== Interleukin-1 receptor-associated kinase 4 (IRAK4), Sus scrofa ==

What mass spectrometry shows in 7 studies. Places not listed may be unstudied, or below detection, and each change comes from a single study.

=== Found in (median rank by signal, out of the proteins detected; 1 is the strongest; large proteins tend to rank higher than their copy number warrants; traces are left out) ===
pancreas | no. 3000 of 6900 (1 study)
lung | no. 2900 of 6100 (1 study)
liver | no. 2900 of 5600 (1 study)
pancreatic ductal organoids | no. 4000 of 8300 (1 study)
endometrium | no. 3200 of 5100 (1 study)
pituitary gland | no. 3600 of 6400 (1 study)
anterior pituitary cells | no. 4300 of 6400 (1 study)